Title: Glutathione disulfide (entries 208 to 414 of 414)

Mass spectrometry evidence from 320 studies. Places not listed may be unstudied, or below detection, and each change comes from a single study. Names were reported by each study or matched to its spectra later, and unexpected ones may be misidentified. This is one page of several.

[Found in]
skeletal muscle (tibialis anterior) (Mus musculus)	1 study
skeletal muscle (upper arm) (Mus musculus)	1 study
4T1 cells (Mus musculus)	1 study
hematopoietic stem and progenitor cells (Mus musculus)	1 study
tumor-infiltrating neutrophils (Mus musculus)	1 study
intestinal epithelial cells (Mus musculus)	1 study
Fh1fl/fl cells (Mus musculus)	1 study
Fh1-/- cells (Mus musculus)	1 study
kidney epithelial cells (Mus musculus)	1 study
mesenchymal stem cells (Mus musculus)	1 study
spleen B cells (Mus musculus)	1 study
tumor-associated myeloid cells (Mus musculus)	1 study
cecal contents (Mus musculus)	1 study
blood CD8+ T cells (Mus musculus)	1 study
spleen and lymph node CD8+ T cells (Mus musculus)	1 study
eye organoids (Mus musculus)	1 study
choroid plexus (Mus musculus)	1 study
peripheral blood mononuclear cells (Mus musculus)	1 study
spleen macrophages (Mus musculus)	1 study
dorsal root ganglion (Mus musculus)	1 study
cultured kidney cells (Mus musculus)	1 study
fetal brain (Mus musculus)	1 study
fetal heart (Mus musculus)	1 study
fetal liver (Mus musculus)	1 study
HY19636 cells (Mus musculus)	1 study
MEL cells (Mus musculus)	1 study
erythroid progenitor cells (Mus musculus)	1 study
small intestine (Mus musculus)	1 study
embryonic liver (Mus musculus)	1 study
embryonic cerebrospinal fluid (Mus musculus)	1 study
colon mucosa (Mus musculus)	1 study
extraocular muscle (Mus musculus)	1 study
CAR-T cells (Mus musculus)	1 study
CD8 CAR-T cells (Mus musculus)	1 study
bladder (Mus musculus)	1 study
pancreas (Mus musculus)	1 study
thymus (Mus musculus)	1 study
tongue (Mus musculus)	1 study
microglia (Mus musculus)	1 study
white adipose tissue (Mus musculus)	1 study
amygdala (Mus musculus)	1 study
bronchoalveolar lavage fluid (Mus musculus)	1 study
bone marrow-derived macrophages (Mus musculus with Escherichia coli)	1 study
extensor digitorum longus muscle (Mus musculus)	1 study
soleus muscle (Mus musculus)	1 study
MPNST cell lines (Mus musculus)	1 study
3T3-L1 cells (Mus musculus)	1 study
natural killer cells (Mus musculus)	1 study
astrocytes (Mus musculus)	1 study
small cell lung cancer cells (Mus musculus)	1 study
T cells (Mus musculus)	1 study
skeletal muscle (Oryctolagus cuniculus)	1 study
gill (Palaemon serratus)	1 study
hepatopancreas (Palaemon serratus)	1 study
nervous gland (Palaemon serratus)	1 study
gonad (Palaemon serratus)	1 study
fruit (Phoenix dactylifera)	1 study
cultured cells (Plasmodium falciparum)	1 study
infected red blood cells (Plasmodium falciparum)	1 study
cultured cells (Prochlorococcus marinus)	1 study
cultured cells (Prochlorococcus marinus with Prochlorococcus phage P-SSP7)	1 study
brain (Rattus norvegicus)	1 study
amniotic fluid (Rattus norvegicus)	1 study
retina (Rattus norvegicus)	1 study
renal medulla (Rattus norvegicus)	1 study
gastrocnemius muscle (Rattus norvegicus)	1 study
heart (Rattus norvegicus)	1 study
kidney (Rattus norvegicus)	1 study
lung (Rattus norvegicus)	1 study
brown adipose tissue (Rattus norvegicus)	1 study
white adipose tissue (Rattus norvegicus)	1 study
urine (Rattus norvegicus)	1 study
cerebrospinal fluid (Rattus norvegicus)	1 study
cerebral cortex (Rattus norvegicus)	1 study
adult female worms (Schistosoma mansoni)	1 study
edible part (Solanum lycopersicum)	1 study
edible part (Solanum tuberosum)	1 study
edible part (Spinacia oleracea)	1 study
blood plasma (Tamiasciurus hudsonicus)	1 study
flag leaf (Triticum aestivum)	1 study
tadpole (Xenopus tropicalis)	1 study
whole tadpole (Xenopus tropicalis)	1 study
small intestine contents (microbial community with Mus musculus)	1 study
dental plaque (microbial community with Homo sapiens)	1 study
seawater (microbial community)	1 study
lake water column (microbial community)	1 study

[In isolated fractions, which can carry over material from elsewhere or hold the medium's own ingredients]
egg, polar extract (Apis mellifera)	1 study
cultured cells, ethyl acetate extract of culture broth (Escherichia coli)	1 study
BeWo cells, culture medium (Homo sapiens)	1 study
breast milk, fat fraction (Homo sapiens)	1 study
breast milk, skim fraction (Homo sapiens)	1 study
cardiac fibroblasts, culture medium (Homo sapiens)	1 study
erythrocyte culture medium, culture medium (Homo sapiens)	1 study
erythrocyte culture medium, culture medium (Homo sapiens with Babesia divergens)	1 study
neural progenitor cells, culture medium (Homo sapiens)	1 study
heart interstitial fluid, interstitial fluid (Mus musculus)	1 study
liver interstitial fluid, interstitial fluid (Mus musculus)	1 study
lung interstitial fluid, interstitial fluid (Mus musculus)	1 study
mesenchymal stem cells, cytosol (Mus musculus)	1 study
mesenchymal stem cells, mitochondria (Mus musculus)	1 study
culture medium (Mus musculus)	1 study
cultured cells, culture medium (Veillonella parvula)	1 study
reactor water, culture medium (microbial community)	1 study

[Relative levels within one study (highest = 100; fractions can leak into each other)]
Mus musculus: basal ganglia 100, olfactory bulb 88, hippocampus 82, cerebral cortex 75, down to midbrain 42
Mus musculus: liver 100, lung 39, kidney 33, heart 14
Mus musculus: liver interstitial fluid interstitial fluid 100, heart interstitial fluid interstitial fluid 42, lung interstitial fluid interstitial fluid 37, kidney interstitial fluid interstitial fluid 1
Homo sapiens: HK-2 cells 100, 786-O cells 50, 786-M1A cells 36, 786-M2A cells 33

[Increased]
Idh3b siRNA vs control siRNA, day 7 of differentiation, in mouse 3T3-L1 cells: 2.8x (n=3)
ranolazine vs no ranolazine in vemurafenib-resistant cells, in human A375 melanoma cells: 2.6x (n=4)
0.15% MgSO4 vs 0.01% MgSO4, in biofilms of Escherichia coli grown for 72 h in CFA medium: 20x (n=5)
0.25% MgSO4 vs 0.01% MgSO4, in biofilms of Escherichia coli grown for 72 h in CFA medium: 19x (n=5)
0.40% MgSO4 vs 0.01% MgSO4, in biofilms of Escherichia coli grown for 72 h in CFA medium: 16x (n=5)
0.50% MgSO4 vs 0.01% MgSO4, in biofilms of Escherichia coli grown for 72 h in CFA medium: 11x (n=5)
11 Gy irradiation vs not irradiated, saline-infused, in blood plasma of mice: 2.5x (n=4)
mdx vs wild type, both without stress, in blood plasma of adult male C57BL/10 wild-type and mdx mice: 2.3x (n=8)
mdx vs wild type, both after scruff stress, in blood plasma of adult male C57BL/10 wild-type and mdx mice: 2.3x (n=8)
JX06 vs no JX06, both LPS-primed and ATP-stimulated, in bone marrow-derived macrophages from mice, cultured with L929-conditioned medium: 1.8x (n=4)
killed Citrobacter rodentium (4 h) vs untreated, in bone marrow-derived macrophages from mice: 2.9x (n=4)
Th17 conditions vs no added cytokines, wild type, in in vitro differentiated CD4+ T cells from wild-type C57BL/6 mice: 3.5x (n=3)
Fragile X syndrome vs typically developing, in postmortem cortex of adult human males: 2.1x (n=6)
methotrexate (24 h) vs control, in cerebrospinal fluid of CD-1 mice: 5.2x (n=6)
Citrobacter rodentium infection vs untreated, in wild-type mice, in colon tissue of adult wild-type C57BL/6 mice: 2.5x (n=5)
Citrobacter rodentium infection vs untreated, in Acod1-/- mice, in colon tissue of adult Acod1-/- C57BL/6 mice: 4.3x (n=5)
OgdA/SsaD succinate-producing strain vs wild type, in Synechococcus elongatus PCC 11801 cells grown at 1% CO2: 2.6x (n=3)
OgdA/SsaD/PEPC succinate-producing strain vs wild type, in Synechococcus elongatus PCC 11801 cells grown at 1% CO2: 2.4x (n=3)
codY mutant vs wild type, 3 h, in Staphylococcus aureus UAMS-1 cells grown in TSB with 14 mM glucose: 4.5x (n=3)
stromal cell conditioned medium vs unconditioned medium, in culture medium conditioned by mouse OP9 stromal cells vs DMEM culture medium incubated without cells: 18x (n=5)
Babesia divergens infection vs uninfected, in culture supernatant of human A+ erythrocyte cultures: 2.2x (n=5)
Escherichia coli colonization vs germ-free, in feces of germ-free C57BL/6 mice: 3.3x (n=3)
male vs female gonads, in gonads of adult male Palaemon serratus prawns vs gonads of adult female Palaemon serratus prawns: 920x (n=10)
Dars2 knockout vs control, both Dars2 fl/fl mice given tamoxifen, in intestinal epithelial cells from the proximal small intestine of adult Dars2 fl/fl mice: 2.2x (n=8)
Fragile X syndrome vs CRISPR-corrected isogenic control, in iPSC-derived forebrain excitatory neurons differentiated in culture for 4 weeks: 1.9x (n=5)
GF109203X (5 µM, 6 days) vs vehicle, both in 100 nM folic acid, in human K562 cells: 1.6x (n=4)
nephron progenitor Tsc1 knockout vs wild type, both vehicle, in kidneys of newborn (P0) mice: 2x (n=7)
Fh1 knockout vs Fh1 floxed, both with Cas9 only, in Fh1 floxed mouse kidney epithelial cells expressing Cas9: 1.6x (n=3)
high-fat diet with 1.5% BHA vs high-fat diet alone, in liver of adult male and female C57BL/6J mice: 1.9x (n=14)
Berkeley sickle cell model vs wild type, in liver of aged mice vs liver of aged C57BL/6 mice: 2.1x (n=8)
100 nM folic acid for 8 days vs 2,000 nM folic acid, in mouse erythroleukemia (MEL) cells in culture: 1.7x (n=3)
BCS vs vehicle, in human NALM6 leukemia cells: 5.9x (n=3)
ceftriaxone (1 h) vs untreated, in NIH 3T3 mouse fibroblast cells: 2.2x (n=4)
BCS vs vehicle, in human SEM leukemia cells: 1.6x (n=3)
100 µM TTM (6 h) vs DMSO (2 h), in human SEM leukemia cells: 1.9x (n=3)
Berkeley sickle cell disease model vs wild type, in spleen of aged C57BL/6 mice: 1.6x (n=8)
PRDX1 knockout vs wild type, both untreated, in human U2OS PRDX1 knockout cells vs human U2OS osteosarcoma cells: 1.9x (n=3)

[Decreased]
MDI differentiation day 4 vs undifferentiated, in mouse 3T3-L1 cells: 3.5x (n=3)
MDI differentiation day 8 vs undifferentiated, in mouse 3T3-L1 cells: 3.3x (n=3)
day 7 of differentiation vs day 0, control siRNA, in mouse 3T3-L1 cells: 2x (n=3)
786-M1A ccRCC cells vs HK2 renal epithelial cells, in human 786-M1A clear cell renal carcinoma metastatic cells cultured in Plasmax with 2.5% FBS vs human HK2 renal proximal tubule epithelial cells cultured in Plasmax with 2.5% FBS: 1.9x (n=12)
786-M2A ccRCC cells vs HK2 renal epithelial cells, in human 786-M2A clear cell renal carcinoma metastatic cells cultured in Plasmax with 2.5% FBS vs human HK2 renal proximal tubule epithelial cells cultured in Plasmax with 2.5% FBS: 2.3x (n=12)
Snell dwarf vs normal, in plasma of fasted young adult male mice of the Snell line: 2.4x (n=6)
febrile malaria in transmission season vs asymptomatic infection at end of dry season, in blood plasma of Malian individuals infected with Plasmodium falciparum: 2.3x (n=12)
continuous isoflurane anesthesia vs cervical dislocation, in serum of adult male C57BL/6J mice: 18x (n=7)
ketamine anesthesia vs cervical dislocation, in serum of adult male C57BL/6J mice: 7.5x (n=7)
pentobarbital anesthesia vs cervical dislocation, in serum of adult male C57BL/6J mice: 7.4x (n=7)
cecal ligation and puncture vs sham surgery, both gavaged with 12C-serine, in serum of adult mice after cecal ligation and puncture vs serum of adult mice after sham surgery: 2.5x (n=4)
cachectic vs non-cachectic C26 tumor, both on isocaloric feeding, in serum of adult male CD2F1 mice bearing C26 colon carcinoma tumors: 1.6x (n=10)
LPS priming and ATP stimulation vs untreated, in bone marrow-derived macrophages from mice, cultured with L929-conditioned medium: 14x (n=4)
lupus model vs control mice, in bone marrow-derived macrophages from primary mice: 5x (n=5)
killed Listeria innocua (4 h) vs untreated, in bone marrow-derived macrophages from mice: 2.3x (n=4)
killed Pseudomonas aeruginosa (4 h) vs untreated, in bone marrow-derived macrophages from mice: 5.7x (n=4)
PTEN, TP53, CDKN2A and CDKN2B knockout vs wild type, both 4 months old, in human iPSC-derived brain organoids: 2x (n=5)
PTEN, TP53 and NF1 knockout vs wild type, all 4 months old, in human iPSC-derived brain organoids: 2x (n=5)
bleomycin (1 week) vs saline, in bronchoalveolar lavage fluid of adult male C57BL/6 mice: 6.4x (n=6)
G6pd knockout vs G6pd control, in activated splenic naive CD8+ T cells from male C57BL/6J mice, cultured with anti-CD3, anti-CD28 and IL-2 for 24 h: 56x (n=3)
Pgd knockout vs Pgd flox/flox control, in activated splenic CD8+ T cells from mice, cultured 24 h with anti-CD3, anti-CD28 and IL-2: 2.8x (n=3)
embryonic (E14.5) CSF vs adult female CSF, both fresh, in fresh cerebrospinal fluid of CD-1 mice vs fresh cerebrospinal fluid of adult CD-1 mice: 2.2x (n=4)
embryonic (E14.5) CSF vs adult male CSF, both fresh, in fresh cerebrospinal fluid of CD-1 mice vs fresh cerebrospinal fluid of adult CD-1 mice: 3.1x (n=4)
embryonic (E14.5) CSF vs adult female CSF, both frozen, in frozen cerebrospinal fluid of CD-1 mice vs frozen cerebrospinal fluid of adult CD-1 mice: 3x (n=4)
embryonic (E14.5) CSF vs adult male CSF, both frozen, in frozen cerebrospinal fluid of CD-1 mice vs frozen cerebrospinal fluid of adult CD-1 mice: 4x (n=4)
GSH1 deletion vs wild type, in Saccharomyces cerevisiae cells grown in synthetic complete medium: 1200x (n=5)
raffinose shift (about 8 h) vs glucose, wild type with empty vector, in Saccharomyces cerevisiae BY4743 cells: 3.1x (n=3)
2 h methionine removal vs 0 h (methionine-supplemented), in met6 knockout Saccharomyces cerevisiae CEN.PK cells: 1.7x (n=3)
2 h after SAM withdrawal vs 0 h, in SAM1 SAM2 double-knockout Saccharomyces cerevisiae cells (CEN.PK): 2.4x (n=3)
4 h after SAM withdrawal vs 0 h, in SAM1 SAM2 double-knockout Saccharomyces cerevisiae cells (CEN.PK): 2.8x (n=3)
15 h after SAM withdrawal vs 0 h, in SAM1 SAM2 double-knockout Saccharomyces cerevisiae cells (CEN.PK): 1.7x (n=3)
0.15 mM MnCl2 for 60 min vs untreated, yqgC sodA deletion, in Bacillus subtilis CU1065 cells grown in LB: 3.4x (n=3)
high-dose P-SSP7 infection vs no virus, 24 h, in non-axenic Prochlorococcus MED4 cultures with associated heterotrophic bacteria: 4.7x (n=3)
high-dose P-SSP7 infection vs no virus, 36 h, in non-axenic Prochlorococcus MED4 cultures with associated heterotrophic bacteria: 14x (n=3)
high-dose P-SSP7 infection vs no virus, 48 h, in non-axenic Prochlorococcus MED4 cultures with associated heterotrophic bacteria: 55x (n=3)
low-dose P-SSP7 infection vs no virus, 48 h, in non-axenic Prochlorococcus MED4 cultures with associated heterotrophic bacteria: 6.2x (n=3)
FoxO1 transgenic vs wild type, in gastrocnemius muscle of 11-week-old male C57BL/6J mice: 2x (n=4)
48 h fasting vs control, in gastrocnemius muscle of 4-month-old male C57BL/6J mice: 1.9x (n=4)
Lewis lung carcinoma tumor-bearing vs control, in gastrocnemius muscle of 4-month-old male C57BL/6J mice: 2.2x (n=4)
LPS (3 mg/kg, 18 h) vs sham control, in hearts of young adult (10-week-old) male C57BL/6J mice: 1.8x (n=6)
10 mM fructose (24 h) vs control, in mouse intestinal organoids cultured in IntestiCult medium: 2.5x (n=3)
prenatal rapamycin vs vehicle in Tsc1 knockout, in kidneys of newborn (P0) mice: 1.9x (n=5)
4T1 breast cancer (14 days) vs sham, in wild type, in liver of adult female BALB/c mice: 2.7x (n=5)
hSPAR-C overexpression vs empty vector, in human MDA-MB-231 breast cancer cells: 2.4x (n=3)
hypoxia vs normoxia, in bone marrow mesenchymal stem cells from mouse, commercially obtained, cultured: 3.2x (n=4)
hypoxia vs normoxia, in cytosolic fraction of mouse bone marrow mesenchymal stem cells, cultured: 2.8x (n=4)
Babesia divergens infection vs uninfected, in human A+ erythrocyte cultures (pellets): 4x (n=3)
ASCL1-high neuroendocrine floaters vs ASCL1-low non-neuroendocrine stickers, in small cell lung cancer cells derived from Rb1/Trp53 floxed (RP) mouse tumours: 16x (n=10)
7 Gy irradiation vs not irradiated, both iron-infused, in spleen of mice: 3x (n=5)
9 Gy irradiation vs not irradiated, both iron-infused, in spleen of mice: 4.1x (n=5)
10 Gy irradiation vs not irradiated, both iron-infused, in spleen of mice: 6.4x (n=5)
11 Gy irradiation vs not irradiated, both iron-infused, in spleen of mice: 2.6x (n=5)
human IMPDH2 S160del overexpression vs uninjected, in whole stage 41 Xenopus tropicalis tadpoles: 1.7x (n=5)
human IMPDH2 S160del vs wild-type human IMPDH2 overexpression, in whole stage 41 Xenopus tropicalis tadpoles: 1.6x (n=5)

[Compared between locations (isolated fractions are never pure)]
portal vein plasma vs cardiac plasma, both on chow diet, in Mus musculus blood plasma: 2.7x higher (n=8)
kidney vs liver, in Mus musculus: 3.3x lower (n=3)
kidney vs heart interstitial fluid, in Mus musculus interstitial fluid: 410x lower (n=8)
liver vs kidney, in Mus musculus: 4x higher (n=3)
liver vs heart, in Mus musculus: 5.7x higher (n=8)
liver vs heart interstitial fluid, in Mus musculus interstitial fluid: 1.6x higher (n=8)
lung vs heart, in Mus musculus: 2.7x higher (n=7)
sea-ice meltwater vs seawater, in particulate matter from sea-ice meltwater near Palmer Station, western Antarctic Peninsula vs particulate matter from surface seawater near Palmer Station, western Antarctic Peninsula: 17x lower (n=3)
tumor interstitial fluid vs plasma, in Mus musculus: 5.9x higher (n=14)